lolB, Outer-membrane lipoprotein LolB, Pseudomonas putida [Q88PX4]

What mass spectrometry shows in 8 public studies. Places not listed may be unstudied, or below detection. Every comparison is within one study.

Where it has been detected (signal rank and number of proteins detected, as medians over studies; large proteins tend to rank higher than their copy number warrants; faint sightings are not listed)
- cultured cells  rank 1300 of 1900 (7 studies, 990 to 1800)

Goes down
- CRISPRi PP_0368+PP_0751+PP_0812 vs control strain — Pseudomonas putida KT2440 CRISPRi strains engineered for isoprenol production — 2.4× (n=3)
- CRISPRi PP_0751+PP_4191 vs control strain — Pseudomonas putida KT2440 CRISPRi strains engineered for isoprenol production — quantified only in control (n=3)
- CRISPRi PP_0812+PP_0813+PP_0814 vs control strain — Pseudomonas putida KT2440 CRISPRi strains engineered for isoprenol production — 5.2× (n=3)
- CRISPRi PP_0812+PP_0813 vs control strain — Pseudomonas putida KT2440 CRISPRi strains engineered for isoprenol production — quantified only in control (n=3)